Title: Chlorocebus sabaeus Hippocalcin like 1 (HPCAL1)

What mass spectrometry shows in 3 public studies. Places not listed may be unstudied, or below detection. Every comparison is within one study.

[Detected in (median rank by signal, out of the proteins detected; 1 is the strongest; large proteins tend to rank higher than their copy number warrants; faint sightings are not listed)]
* COS-7 cells [#1300 of 7900 (1 study)]
* Vero E6 cells [#2200 of 6100 (1 study)]
* Vero E6 cells (Chlorocebus sabaeus with Severe acute respiratory syndrome coronavirus 2) [#2500 of 5200 (2 studies, 2200 to 2700)]